**Splicing factor U2AF subunit (u2af2) in Xenopus tropicalis**

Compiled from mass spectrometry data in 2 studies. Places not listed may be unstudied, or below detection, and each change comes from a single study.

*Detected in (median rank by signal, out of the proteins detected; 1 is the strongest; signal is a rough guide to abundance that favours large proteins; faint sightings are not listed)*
- toe tip [#680 of 2300 (1 study)]
- back skin [#740 of 2100 (1 study)]
- embryo [#890 of 1900 (1 study)]
- toe tip with claw [#1100 of 2100 (1 study)]

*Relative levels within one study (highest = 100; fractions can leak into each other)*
- toe tip 100, back skin 99, toe tip with claw 43